== Caenorhabditis elegans C11D2.4 (Queuosine 5'-phosphate N-glycosylase/hydrolase) ==

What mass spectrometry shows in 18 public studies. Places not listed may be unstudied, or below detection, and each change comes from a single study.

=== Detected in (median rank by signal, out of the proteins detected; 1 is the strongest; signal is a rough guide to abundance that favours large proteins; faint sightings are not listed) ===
- whole organism — no. 1700 of 4500 (5 studies, 1500 to 3300)
- embryo — no. 1100 of 1900 (1 study)
- young adult — no. 2200 of 5200 (2 studies, 1500 to 2900)
- whole animal — no. 2200 of 5000 (3 studies, 2100 to 2200)
- larva — no. 1900 of 3300 (1 study)
- whole body — no. 2900 of 5100 (3 studies, 1500 to 3100)

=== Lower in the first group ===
- UV-B (60 mJ/cm2, 6 h) vs mock treatment [whole L1 larvae of Caenorhabditis elegans (wild type N2)]: 1.7× (n=5)
- UV-B (60 mJ/cm2, 6 h) vs mock treatment [whole L1 larvae of Caenorhabditis elegans lin-52(n771) mutants]: 1.7× (n=5)
- day 6 vs day 0, wild type [insoluble protein aggregates from Caenorhabditis elegans]: 1.7× (n=3)
- adult day 12 vs adult day 2, both control RNAi [whole adult Caenorhabditis elegans worms fed E. coli HT115]: 1.6× (n=5)

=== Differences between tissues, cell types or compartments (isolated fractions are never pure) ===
- gonad vs intestine, single-worm tissue [Caenorhabditis elegans]: 8× lower (n=6)